Gallus gallus Vesicle-fusing ATPase (FIGNL1)

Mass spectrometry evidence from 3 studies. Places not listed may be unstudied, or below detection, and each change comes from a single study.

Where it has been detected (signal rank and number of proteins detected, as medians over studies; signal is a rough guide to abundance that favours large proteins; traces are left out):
- chondrogenic micromass culture  rank 1100 of 5900 (1 study)
- bursa of Fabricius (Gallus gallus with Reticuloendotheliosis virus)  rank 3700 of 5600 (1 study)

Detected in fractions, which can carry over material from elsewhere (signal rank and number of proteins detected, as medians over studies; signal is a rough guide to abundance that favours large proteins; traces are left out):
- DT40 cells, chromatin  rank 1700 of 5700 (1 study)

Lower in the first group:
- day 6 vs day 1 of chondrogenic culture [chondrogenic micromass cultures from chicken embryonic limb bud chondroprogenitor cells]: 1.7x (n=3)